Gls protein (DUF810) (At2g20010), Arabidopsis thaliana [AT2G20010]

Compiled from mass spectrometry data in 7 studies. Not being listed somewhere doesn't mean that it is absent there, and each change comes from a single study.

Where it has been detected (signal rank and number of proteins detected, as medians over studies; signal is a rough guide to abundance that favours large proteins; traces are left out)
* embryo | rank 970 of 1900 (1 study)
* root | rank 3500 of 5700 (2 studies, 3100 to 3800)

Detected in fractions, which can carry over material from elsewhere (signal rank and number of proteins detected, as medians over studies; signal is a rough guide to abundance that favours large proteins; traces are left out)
* cultured cells, clathrin-coated vesicles | rank 170 of 3400 (1 study)

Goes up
* nitrogen starvation vs control with nitrogen, in atg5 knockout — Arabidopsis thaliana plants — 2.2x (n=4)

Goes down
* imbibed (48 h) vs after-ripened seeds, monosomal fraction — seeds of Arabidopsis thaliana accession Cvi-0 — 2.3x (n=3)
* carbon starvation vs control with carbon, in atg5 knockout — Arabidopsis thaliana plants — 2.6x (n=4)

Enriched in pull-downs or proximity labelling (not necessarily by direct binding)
* CASP1-TurboID vs cytosolic TurboID — streptavidin pull-downs from roots of Arabidopsis thaliana seedlings fed biotin — 11x (n=3)